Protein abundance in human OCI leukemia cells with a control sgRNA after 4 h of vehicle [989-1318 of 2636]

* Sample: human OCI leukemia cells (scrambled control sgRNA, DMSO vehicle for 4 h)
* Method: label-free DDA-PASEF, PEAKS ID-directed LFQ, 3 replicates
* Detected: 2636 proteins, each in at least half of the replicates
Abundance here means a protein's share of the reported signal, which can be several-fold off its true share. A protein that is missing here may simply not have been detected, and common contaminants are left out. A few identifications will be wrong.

* MPP1 [100 ppm]
* WBP11 [100 ppm]
* IKBKG [100 ppm]
* CENPF [100 ppm]
* C9orf78 [100 ppm]
* NSUN2 [100 ppm]
* PAFAH1B1 [100 ppm]
* ABCF2 [100 ppm]
* SNRPB2 [100 ppm]
* PRRC1 [100 ppm]
* LAP3 [100 ppm]
* DNM1 [100 ppm]
* PPP1R18 [100 ppm]
* PSMB3 [99 ppm]
* ADRM1 [99 ppm]
* ILF2 [99 ppm]
* NAT10 [99 ppm]
* PBK [99 ppm]
* NOB1 [99 ppm]
* PPM1G [99 ppm]
* UGGT1 [99 ppm]
* ZPR1 [98 ppm]
* RFC1 [98 ppm]
* GTF2F1 [98 ppm]
* VAPB [98 ppm]
* RBM17 [97 ppm]
* PSMD8 [97 ppm]
* RPL31 [97 ppm]
* CD93 [97 ppm]
* GLG1 [97 ppm]
* TRAP1 [97 ppm]
* YTHDC1 [97 ppm]
* RAB10 [97 ppm]
* ENO3 [96 ppm]
* NOP56 [96 ppm]
* EIF2B5 [96 ppm]
* DAZAP1 [96 ppm]
* UBE2N [96 ppm]
* ATP5PF [96 ppm]
* BUB3 [95 ppm]
* COPS2 [95 ppm]
* THOP1 [95 ppm]
* POLA2 [95 ppm]
* ARHGAP45 [95 ppm]
* TXNRD1 [95 ppm]
* ITGA4 [95 ppm]
* VPS25 [95 ppm]
* KPNA3 [94 ppm]
* RRP1B [94 ppm]
* GLYR1 [94 ppm]
* UBE2M [94 ppm]
* MYO1F [94 ppm]
* UTP3 [93 ppm]
* PRPF31 [93 ppm]
* ACO1 [93 ppm]
* TXLNG [93 ppm]
* FMNL1 [92 ppm]
* SNW1 [92 ppm]
* TECR [92 ppm]
* TBL3 [92 ppm]
* CEBPB [92 ppm]
* ASS1 [92 ppm]
* NDUFA7 [91 ppm]
* INPP5D [91 ppm]
* NSDHL [91 ppm]
* PSMD2 [91 ppm]
* MAT2B [91 ppm]
* U2SURP [91 ppm]
* OS9 [90 ppm]
* FNBP1 [90 ppm]
* PIR [90 ppm]
* PRKCD [90 ppm]
* SEC31A [90 ppm]
* MARS1 [90 ppm]
* TYMS [90 ppm]
* RNMT [89 ppm]
* NUP210 [89 ppm]
* RHOC [89 ppm]
* LRRC47 [89 ppm]
* LRRFIP1 [89 ppm]
* MTA2 [89 ppm]
* PPID [89 ppm]
* PREP [89 ppm]
* YWHAH [89 ppm]
* SUGT1 [88 ppm]
* LMAN1 [88 ppm]
* PTPN6 [88 ppm]
* EMG1 [88 ppm]
* GOT1 [88 ppm]
* SSR4 [87 ppm]
* RAB8B [87 ppm]
* LSM4 [87 ppm]
* EEF1D [86 ppm]
* DIAPH1 [86 ppm]
* PCBP1 [86 ppm]
* GFM1 [86 ppm]
* G6PD [86 ppm]
* U2AF1L4 [86 ppm]
* CLINT1 [85 ppm]
* RPF2 [85 ppm]
* RTF2 [85 ppm]
* RBPJ [85 ppm]
* GLUD2 [85 ppm]
* FAM136A [85 ppm]
* MAD1L1 [85 ppm]
* DEF6 [85 ppm]
* LSP1 [84 ppm]
* SNUPN [84 ppm]
* RGPD8 [84 ppm]
* SLC3A2 [83 ppm]
* CNP [83 ppm]
* TOMM70 [83 ppm]
* DIDO1 [83 ppm]
* ANXA4 [83 ppm]
* DYNC1LI1 [83 ppm]
* RRP15 [82 ppm]
* GRK2 [82 ppm]
* RPRD1B [82 ppm]
* NAPRT [82 ppm]
* ERP44 [82 ppm]
* UAP1L1 [82 ppm]
* DDT [81 ppm]
* PSMA1 [81 ppm]
* MAPRE2 [81 ppm]
* NDUFS1 [80 ppm]
* OTUD6B [80 ppm]
* FLOT1 [80 ppm]
* OPA1 [80 ppm]
* WDR43 [80 ppm]
* DDX3Y [80 ppm]
* CUL1 [80 ppm]
* UBR7 [80 ppm]
* SKAP2 [80 ppm]
* IDH3B [79 ppm]
* IQGAP3 [79 ppm]
* TST [79 ppm]
* TUBB6 [79 ppm]
* SART3 [79 ppm]
* MSH6 [79 ppm]
* METAP1 [79 ppm]
* UMPS [79 ppm]
* SMARCA4 [79 ppm]
* MRE11 [79 ppm]
* COPB1 [79 ppm]
* MAGOH [79 ppm]
* MAGOHB [79 ppm]
* PPP5C [78 ppm]
* MRPS26 [78 ppm]
* LUC7L [78 ppm]
* MTREX [78 ppm]
* OARD1 [78 ppm]
* AP2M1 [78 ppm]
* ITPA [77 ppm]
* ATAD3A [77 ppm]
* CIAO1 [77 ppm]
* COX4I1 [77 ppm]
* KTN1 [76 ppm]
* NTMT1 [76 ppm]
* STK4 [76 ppm]
* BTK [76 ppm]
* ACP1 [76 ppm]
* CSNK2B [76 ppm]
* SKP1 [76 ppm]
* CCDC25 [76 ppm]
* METAP2 [75 ppm]
* C1QBP [75 ppm]
* SEC22B [75 ppm]
* PRMT1 [75 ppm]
* CLPX [74 ppm]
* DNAJC3 [74 ppm]
* TUBG1 [74 ppm]
* XAGE1A [74 ppm]
* TIMM13 [74 ppm]
* EXOSC10 [73 ppm]
* HARS1 [73 ppm]
* SEPTIN2 [73 ppm]
* HTATSF1 [73 ppm]
* SDHA [73 ppm]
* LIG3 [73 ppm]
* RPS6KA1 [73 ppm]
* CAD [72 ppm]
* MICOS13 [72 ppm]
* UPF3B [72 ppm]
* LSM2 [72 ppm]
* HSP90AA4P [72 ppm]
* HMGN4 [72 ppm]
* RGPD2 [72 ppm]
* SH3KBP1 [71 ppm]
* RRP12 [71 ppm]
* COPB2 [71 ppm]
* DNAJC9 [71 ppm]
* SMARCE1 [71 ppm]
* LRRFIP2 [70 ppm]
* MCTS1 [70 ppm]
* TRIM25 [70 ppm]
* PDCL3 [70 ppm]
* GNL2 [70 ppm]
* PWP1 [70 ppm]
* LYPLA1 [70 ppm]
* ARRB2 [70 ppm]
* EIF1 [69 ppm]
* ZNF280C [69 ppm]
* ACSL4 [69 ppm]
* ATP5PB [69 ppm]
* FTO [69 ppm]
* BAG2 [69 ppm]
* RPL9 [68 ppm]
* SULT1A1 [68 ppm]
* SRP19 [68 ppm]
* EML4 [68 ppm]
* THOC7 [68 ppm]
* EIF2B4 [67 ppm]
* PAFAH1B2 [67 ppm]
* RBM8A [67 ppm]
* SULT1A2 [67 ppm]
* PUS1 [67 ppm]
* CHMP4B [67 ppm]
* YTHDF1 [67 ppm]
* LIMS1 [67 ppm]
* ACADVL [67 ppm]
* MAP2K2 [67 ppm]
* GIT2 [66 ppm]
* RBM39 [66 ppm]
* BRIX1 [66 ppm]
* MRPL53 [66 ppm]
* AATF [66 ppm]
* KIF15 [66 ppm]
* PRKCB [65 ppm]
* COPZ1 [65 ppm]
* GATD3 [65 ppm]
* ZEB2 [65 ppm]
* RAP1GDS1 [65 ppm]
* CLUH [65 ppm]
* CTSC [65 ppm]
* THOC3 [65 ppm]
* PEPD [65 ppm]
* GPX4 [65 ppm]
* TBCB [64 ppm]
* SOD1 [64 ppm]
* MMUT [64 ppm]
* SUPT4H1 [64 ppm]
* MARCKS [64 ppm]
* PRKAR2A [64 ppm]
* STMN2 [64 ppm]
* NOL11 [64 ppm]
* FAF1 [64 ppm]
* PRKCSH [63 ppm]
* KDM3B [63 ppm]
* CHMP3 [63 ppm]
* COX6B1 [63 ppm]
* UBE2V2 [63 ppm]
* SNX6 [63 ppm]
* VBP1 [63 ppm]
* PSMG3 [62 ppm]
* NDUFB1 [62 ppm]
* DHX30 [62 ppm]
* KIF5C [62 ppm]
* PRPH [62 ppm]
* CUL4A [62 ppm]
* UTP4 [62 ppm]
* PPP2CA [62 ppm]
* BPNT1 [62 ppm]
* KIF5A [61 ppm]
* HOMER3 [61 ppm]
* RAB1B [61 ppm]
* NAP1L4 [61 ppm]
* PSMD13 [61 ppm]
* UTP14A [61 ppm]
* IDE [61 ppm]
* DNAJC10 [61 ppm]
* NCAPG [61 ppm]
* USP39 [60 ppm]
* RB1 [60 ppm]
* ATP5F1E [60 ppm]
* RGPD4 [60 ppm]
* CD2AP [60 ppm]
* H1-10 [60 ppm]
* DYNC1I1 [60 ppm]
* SERF2 [60 ppm]
* YBX2 [60 ppm]
* PRPF4 [59 ppm]
* BMI1 [59 ppm]
* NUP98 [59 ppm]
* GFUS [59 ppm]
* UTP15 [59 ppm]
* PUM3 [59 ppm]
* THOC2 [59 ppm]
* CCAR1 [59 ppm]
* KPNA1 [59 ppm]
* OXCT1 [59 ppm]
* OGFOD1 [59 ppm]
* CAPZA2 [58 ppm]
* DKC1 [58 ppm]
* USO1 [58 ppm]
* NDUFA8 [58 ppm]
* XRN2 [58 ppm]
* SMCHD1 [58 ppm]
* GLB1 [58 ppm]
* SNAP23 [58 ppm]
* KIF2A [58 ppm]
* GINS2 [57 ppm]
* USP8 [57 ppm]
* CPT2 [57 ppm]
* MAP2K1 [57 ppm]
* NDUFAF4 [57 ppm]
* YTHDF2 [57 ppm]
* DCK [57 ppm]
* NSD2 [56 ppm]
* LGALS8 [56 ppm]
* PRDX4 [56 ppm]
* NAE1 [56 ppm]
* RBBP6 [56 ppm]
* PRAM1 [56 ppm]
* HSPA14 [56 ppm]
* VPS35 [56 ppm]
* LSM5 [55 ppm]
* THOC5 [55 ppm]
* NUP188 [55 ppm]
* RFC2 [55 ppm]
* GTSF1 [55 ppm]
* DENR [55 ppm]
* SUPT5H [55 ppm]
* NAXE [55 ppm]
* OSBP [55 ppm]
* RAB21 [55 ppm]
* ADA [54 ppm]
* PRMT5 [54 ppm]
* MPHOSPH10 [54 ppm]
* TBL1XR1 [54 ppm]
* TBL1X [54 ppm]